# SAOUHSC_00142 – Formate dehydrogenase in Staphylococcus aureus

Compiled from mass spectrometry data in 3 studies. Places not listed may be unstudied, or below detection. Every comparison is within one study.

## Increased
  monensin-resistant mutant 1 vs susceptible parent strain [Staphylococcus aureus USA300 JE2 strains grown in Mueller-Hinton broth]: 1.4x (n=2)
  monensin-resistant mutant 3 vs susceptible parent strain [Staphylococcus aureus USA300 JE2 strains grown in Mueller-Hinton broth]: 1.7x (n=2)

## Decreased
  3.13 µM I16 vs DMSO, stationary phase [Staphylococcus aureus NCTC 8325 cultures in stationary growth phase]: 76x (n=3)
  TiO2 nanotube surface vs plain 3D-printed titanium surface [Staphylococcus aureus NCTC 8325 bacteria adhered to 3D-printed Ti-6Al-4V ELI surfaces for 8 h]: 2.6x (n=3)